**trpB Tryptophan synthase beta chain in Staphylococcus aureus**

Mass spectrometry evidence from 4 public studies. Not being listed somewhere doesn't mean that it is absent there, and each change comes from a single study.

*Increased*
- Staphylococcus aureus NCTC8325 cultures in Mueller-Hinton broth; stationary phase vs exponential phase: 34-fold (n=4)
- Staphylococcus aureus strain BPH2819 cultured cells; pooled human serum (2 h) vs RPMI 1640 medium (2 h): 2.9-fold (n=6)
- cells of Staphylococcus aureus USA300 LAC grown in TSB; 16 h vs 3 h of growth: 1.8-fold (n=4)

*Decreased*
- Staphylococcus aureus USA300 JE2 strains grown in Mueller-Hinton broth; monensin-resistant mutant 1 vs susceptible parent strain: 2.5-fold (n=2)
- Staphylococcus aureus USA300 JE2 strains grown in Mueller-Hinton broth; monensin-resistant mutant 2 vs susceptible parent strain: 1.5-fold (n=2)
- Staphylococcus aureus USA300 JE2 strains grown in Mueller-Hinton broth; monensin-resistant mutant 3 vs susceptible parent strain: 3.6-fold (n=2)
- Staphylococcus aureus USA300 JE2 strains grown in Mueller-Hinton broth; monensin-resistant mutant 4 vs susceptible parent strain: 3.4-fold (n=2)